## Human lung epithelial cells with BromoTag-PPM1H: 4-hour degrader versus inactive cis control, whole proteome

The Rab phosphatase PPM1H, which counteracts the Parkinson's disease kinase LRRK2, was fused to a BromoTag in human lung epithelial cells. A bump-and-hole PROTAC that recruits the tag to an E3 ubiquitin ligase was applied for 4 hours to degrade the fusion, and compared with the inactive cis stereoisomer, which binds the tag but not the ligase. Comparing the two shows which proteins change once the phosphatase is removed, apart from exposure to the chemical scaffold.

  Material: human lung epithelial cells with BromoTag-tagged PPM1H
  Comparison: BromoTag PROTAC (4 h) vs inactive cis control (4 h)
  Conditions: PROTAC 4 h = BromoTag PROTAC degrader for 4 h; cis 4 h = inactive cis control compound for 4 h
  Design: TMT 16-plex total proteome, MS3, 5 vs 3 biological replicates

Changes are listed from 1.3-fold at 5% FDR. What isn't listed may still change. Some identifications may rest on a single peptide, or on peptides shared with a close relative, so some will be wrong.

Of 8497 proteins tested, none was higher and 1 lower in “PROTAC 4 h” than in “cis 4 h”.

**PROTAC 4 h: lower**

| gene name | accession | description | fold | same direction in |
| --- | --- | --- | --- | --- |
| PPM1H | Q9ULR3 | Protein phosphatase 1H | 3.9x | 5/5 |

PPM1H itself falls about 3.9-fold, as expected for targeted degradation.